## Slc15a2 – Solute carrier family 15 member 2, Rattus norvegicus [Q63424]

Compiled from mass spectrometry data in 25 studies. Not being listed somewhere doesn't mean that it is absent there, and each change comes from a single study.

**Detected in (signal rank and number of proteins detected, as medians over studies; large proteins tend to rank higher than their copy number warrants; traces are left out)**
- urine  no. 150 of 1900 (1 study)
- kidney  no. 1200 of 5100 (5 studies, 930 to 5600)
- lateral septum  no. 1200 of 3800 (1 study)
- kidney tubules  no. 1600 of 5900 (1 study)
- frontal cortex  no. 1700 of 6700 (1 study)
- medial prefrontal cortex  no. 1400 of 4500 (1 study)
- neocortex  no. 1300 of 3300 (1 study)
- spinal cord  no. 1700 of 4900 (3 studies, 1700 to 2100)
- hippocampus  no. 1700 of 4600 (8 studies, middle half 1600 to 2000)
- cerebellar white matter  no. 1800 of 4900 (1 study)
- nucleus accumbens  no. 2400 of 5900 (2 studies, 1700 to 3100)
- brain  no. 1800 of 2800 (3 studies, 1400 to 2700)
- glomerulus  no. 2800 of 6200 (1 study)
- trigeminal ganglion  no. 2800 of 4800 (1 study)
- medial amygdala  no. 3100 of 4500 (1 study)
- neurointermediate lobe of pituitary  no. 5000 of 7800 (1 study)

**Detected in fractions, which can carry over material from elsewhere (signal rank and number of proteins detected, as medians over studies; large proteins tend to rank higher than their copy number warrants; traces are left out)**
- cortical neurons, cell surface  no. 190 of 830 (1 study)
- frontal cortex, synaptosomes  no. 1000 of 6700 (1 study)

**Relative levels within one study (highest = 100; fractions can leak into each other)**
- kidney 100, lung 11

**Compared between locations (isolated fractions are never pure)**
- tubules vs glomeruli, after ex vivo perifusion [Rattus norvegicus]: 3.5-fold higher (n=3)
- liver vs brain [Rattus norvegicus]: quantified only in brain (n=8, technical repeats)
- lung vs kidney [Rattus norvegicus]: 9.7-fold lower (n=4)
- testis vs kidney [Rattus norvegicus]: quantified only in kidney (n=4)